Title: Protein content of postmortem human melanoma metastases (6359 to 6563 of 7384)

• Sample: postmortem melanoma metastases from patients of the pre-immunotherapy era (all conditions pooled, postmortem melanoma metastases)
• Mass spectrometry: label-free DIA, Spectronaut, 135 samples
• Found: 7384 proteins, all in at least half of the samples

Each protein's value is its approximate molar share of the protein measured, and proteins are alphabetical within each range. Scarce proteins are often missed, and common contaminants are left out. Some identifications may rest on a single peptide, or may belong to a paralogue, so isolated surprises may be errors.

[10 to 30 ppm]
• ACOX3, Peroxisomal acyl-coenzyme A oxidase 3
• ADAM15, Disintegrin and metalloproteinase domain-containing protein 15
• AFAP1, Actin filament-associated protein 1
• AFAP1L1, Actin filament-associated protein 1-like 1
• ALKBH4, Alpha-ketoglutarate-dependent dioxygenase alkB homolog 4
• AMFR, E3 ubiquitin-protein ligase AMFR
• ARAP3, Arf-GAP with Rho-GAP domain, ANK repeat and PH domain-containing protein 3
• ARHGEF17, Rho guanine nucleotide exchange factor 17
• ARMH3, Armadillo-like helical domain-containing protein 3
• ASPA, Aspartoacylase
• ATF7IP, Activating transcription factor 7-interacting protein 1
• ATP9B, Probable phospholipid-transporting ATPase IIB
• BCR, Breakpoint cluster region protein
• BIRC2, Baculoviral IAP repeat-containing protein 2
• BRAP, BRCA1-associated protein
• BRAT1, Integrator complex assembly factor BRAT1
• BRD2, Bromodomain-containing protein 2
• C15orf40, UPF0235 protein C15orf40
• C1GALT1, Glycoprotein-N-acetylgalactosamine 3-beta-galactosyltransferase 1
• C1GALT1C1, C1GALT1-specific chaperone 1
• C1orf50, Uncharacterized protein C1orf50
• C2CD2L, Phospholipid transfer protein C2CD2L
• CASTOR2, Cytosolic arginine sensor for mTORC1 subunit 2
• CBS, Cystathionine beta-synthase
• CCDC88B, Coiled-coil domain-containing protein 88B
• CCDC97, Coiled-coil domain-containing protein 97
• CCL18, C-C motif chemokine 18
• CCNDBP1, Cyclin-D1-binding protein 1
• CCNH, Cyclin-H
• CDC123, Translation initiation factor eIF2 assembly protein
• CDK5RAP2, CDK5 regulatory subunit-associated protein 2
• CENPV, Centromere protein V
• CEP350, Centrosome-associated protein 350
• CGREF1, Cell growth regulator with EF hand domain protein 1
• CHAF1B, Chromatin assembly factor 1 subunit B
• CLN3, Battenin
• CMC1, COX assembly mitochondrial protein homolog
• CNOT6L, CCR4-NOT transcription complex subunit 6-like
• COLEC12, Collectin-12
• CRABP2, Cellular retinoic acid-binding protein 2
• CRMP1, Dihydropyrimidinase-related protein 1
• CROT, Peroxisomal carnitine O-octanoyltransferase
• DCAF11, DDB1- and CUL4-associated factor 11
• DDX19B, ATP-dependent RNA helicase DDX19B
• DDX59, Probable ATP-dependent RNA helicase DDX59
• DHRS13, Dehydrogenase/reductase SDR family member 13
• DHRSX, Polyprenol dehydrogenase
• DMAC2, Distal membrane-arm assembly complex protein 2
• DNAJC1, DnaJ homolog subfamily C member 1
• DNAJC21, DnaJ homolog subfamily C member 21
• DOK3, Docking protein 3
• DOP1B, Protein DOP1B
• DPH1, 2-(3-amino-3-carboxypropyl)histidine synthase subunit 1
• DVL1, Segment polarity protein dishevelled homolog DVL-1
• EIF4EBP2, Eukaryotic translation initiation factor 4E-binding protein 2
• ENPP2, Autotaxin
• ENPP4, Bis(5'-adenosyl)-triphosphatase ENPP4
• ENTPD5, Nucleoside diphosphate phosphatase ENTPD5
• EPG5, Ectopic P granules protein 5 homolog
• F5, Coagulation factor V
• FAM118B, Protein FAM118B
• FBXO2, F-box only protein 2
• FBXO4, F-box only protein 4
• FER, Tyrosine-protein kinase Fer
• FGD2, FYVE, RhoGEF and PH domain-containing protein 2
• FMN1, Formin-1
• FYB1, FYN-binding protein 1
• GDE1, Glycerophosphodiester phosphodiesterase 1
• GDPGP1, GDP-D-glucose phosphorylase 1
• GEMIN4, Gem-associated protein 4
• GJA1, Gap junction alpha-1 protein
• GOLGA1, Golgin subfamily A member 1
• GORASP1, Golgi reassembly-stacking protein 1
• GPATCH8, G patch domain-containing protein 8
• GSTM4, Glutathione S-transferase Mu 4
• GTF2E2, Transcription initiation factor IIE subunit beta
• GTF2H3, General transcription factor IIH subunit 3
• GXYLT1, Glucoside xylosyltransferase 1
• HELZ, Probable helicase with zinc finger domain
• HERC1, Probable E3 ubiquitin-protein ligase HERC1
• HIRIP3, HIRA-interacting protein 3
• IGHV3-64D, Immunoglobulin heavy variable 3-64D
• ITFG2, KICSTOR complex protein ITFG2
• ITPRIP, Inositol 1,4,5-trisphosphate receptor-interacting protein
• KDM2A, Lysine-specific demethylase 2A
• KIAA0319L, Dyslexia-associated protein KIAA0319-like protein
• KIFC1, Kinesin-like protein KIFC1
• LDHD, Probable D-lactate dehydrogenase, mitochondrial
• LMBRD2, G-protein coupled receptor-associated protein LMBRD2
• LMOD1, Leiomodin-1
• LYRM7, Complex III assembly factor LYRM7
• MAU2, MAU2 chromatid cohesion factor homolog
• MBOAT1, Membrane-bound glycerophospholipid O-acyltransferase 1
• MCL1, Induced myeloid leukemia cell differentiation protein Mcl-1
• MED30, Mediator of RNA polymerase II transcription subunit 30
• MEST, Mesoderm-specific transcript homolog protein
• METTL2B, tRNA N(3)-cytidine methyltransferase METTL2B
• MMP24OS, Protein MMP24OS
• MRPL34, Large ribosomal subunit protein bL34m
• MS4A6A, Membrane-spanning 4-domains subfamily A member 6A
• MSL1, Male-specific lethal 1 homolog
• MTHFR, Methylenetetrahydrofolate reductase (NADPH)
• MTMR10, Myotubularin-related protein 10
• MTMR12, Myotubularin-related protein 12
• MXRA5, Matrix-remodeling-associated protein 5
• NAIP, Baculoviral IAP repeat-containing protein 1
• NCOA7, Nuclear receptor coactivator 7
• NCOR2, Nuclear receptor corepressor 2
• NEBL, Nebulette
• NFXL1, NF-X1-type zinc finger protein NFXL1
• NME4, Nucleoside diphosphate kinase, mitochondrial
• NPTX2, Neuronal pentraxin-2
• NTAN1, Protein N-terminal asparagine amidohydrolase
• OPLAH, 5-oxoprolinase
• OSGEPL1, tRNA N6-adenosine threonylcarbamoyltransferase, mitochondrial
• P3H2, Prolyl 3-hydroxylase 2
• PARD3, Partitioning defective 3 homolog
• PCF11, Pre-mRNA cleavage complex 2 protein Pcf11
• PEX16, Peroxisomal membrane protein PEX16
• PGAP1, GPI inositol-deacylase
• PGPEP1, Pyroglutamyl-peptidase 1
• PGS1, CDP-diacylglycerol--glycerol-3-phosphate 3-phosphatidyltransferase, mitochondrial
• PHF23, PHD finger protein 23
• PIGN, GPI ethanolamine phosphate transferase 1
• PIK3CD, Phosphatidylinositol 4,5-bisphosphate 3-kinase catalytic subunit delta isoform
• PJA2, E3 ubiquitin-protein ligase Praja-2
• PKIG, cAMP-dependent protein kinase inhibitor gamma
• PLSCR4, Phospholipid scramblase 4
• PLXNC1, Plexin-C1
• PPM1H, Protein phosphatase 1H
• PRAME, Melanoma antigen preferentially expressed in tumors
• PRIM2, DNA primase large subunit
• PRKD1, Serine/threonine-protein kinase D1
• PRMT2, Protein arginine N-methyltransferase 2
• PRTFDC1, Phosphoribosyltransferase domain-containing protein 1
• PTRH1, Peptidyl-tRNA hydrolase
• RAB28, Ras-related protein Rab-28
• RAP1GAP, Rap1 GTPase-activating protein 1
• RASAL2, Ras GTPase-activating protein nGAP
• REEP3, Receptor expression-enhancing protein 3
• REL, Proto-oncogene c-Rel
• RHBDF2, Inactive rhomboid protein 2
• RND3, Rho-related GTP-binding protein RhoE
• RPF1, Ribosome production factor 1
• RPP25, Ribonuclease P protein subunit p25
• RTN1, Reticulon-1
• SAMD9L, Sterile alpha motif domain-containing protein 9-like
• SAP130, Histone deacetylase complex subunit SAP130
• SCAF8, SR-related and CTD-associated factor 8
• SESTD1, SEC14 domain and spectrin repeat-containing protein 1
• SETD1A, Histone-lysine N-methyltransferase SETD1A
• SGK3, Serine/threonine-protein kinase Sgk3
• SLC1A3, Excitatory amino acid transporter 1
• SLC25A19, Mitochondrial thiamine pyrophosphate carrier
• SLC39A9, Zinc transporter ZIP9
• SLC4A7, Sodium bicarbonate cotransporter 3
• SLFN11, Schlafen family member 11
• SLU7, Pre-mRNA-splicing factor SLU7
• SMARCAL1, SWI/SNF-related matrix-associated actin-dependent regulator of chromatin subfamily A-like protein 1
• SMC5, Structural maintenance of chromosomes protein 5
• SMIM7, Small integral membrane protein 7
• SPC24, Kinetochore protein Spc24
• SPEN, Msx2-interacting protein
• SPON1, Spondin-1
• SQLE, Squalene monooxygenase
• SRBD1, S1 RNA-binding domain-containing protein 1
• STIM2, Stromal interaction molecule 2
• STK11IP, Serine/threonine-protein kinase 11-interacting protein
• STON1, Stonin-1
• STXBP6, Syntaxin-binding protein 6
• SULT1A3/SULT1A4, Sulfotransferase 1A3
• SYN1, Synapsin-1
• SYNRG, Synergin gamma
• TAPBPL, Tapasin-related protein
• TARBP2, RISC-loading complex subunit TARBP2
• TBC1D7, TBC1 domain family member 7
• TDP2, Tyrosyl-DNA phosphodiesterase 2
• TECPR1, Tectonin beta-propeller repeat-containing protein 1
• TIAM1, Rho guanine nucleotide exchange factor TIAM1
• TM4SF1, Transmembrane 4 L6 family member 1
• TM7SF3, Transmembrane 7 superfamily member 3
• TMEM161A, Transmembrane protein 161A
• TMEM167B, Protein kish-B
• TNFAIP8, Tumor necrosis factor alpha-induced protein 8
• TNRC6A, Trinucleotide repeat-containing gene 6A protein
• TPD52L1, Tumor protein D53
• TPK1, Thiamine pyrophosphokinase 1
• TRMU, Mitochondrial tRNA-specific 2-thiouridylase 1
• TSSC4, U5 small nuclear ribonucleoprotein TSSC4
• TTC28, Tetratricopeptide repeat protein 28
• TXLNG, Gamma-taxilin
• TXNDC15, Thioredoxin domain-containing protein 15
• TYMS, Thymidylate synthase
• UHRF2, E3 ubiquitin-protein ligase UHRF2
• ULK3, Serine/threonine-protein kinase ULK3
• USP16, Ubiquitin carboxyl-terminal hydrolase 16
• VMA22, Vacuolar ATPase assembly protein VMA22
• WDHD1, WD repeat and HMG-box DNA-binding protein 1
• WDR59, GATOR2 complex protein WDR59
• WDR89, WD repeat-containing protein 89
• ZFAND1, AN1-type zinc finger protein 1
• ZFYVE1, Zinc finger FYVE domain-containing protein 1
• ZHX2, Zinc fingers and homeoboxes protein 2

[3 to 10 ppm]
• KCTD10, BTB/POZ domain-containing adapter for CUL3-mediated RhoA degradation protein 3
• WDR6, tRNA (34-2'-O)-methyltransferase regulator WDR6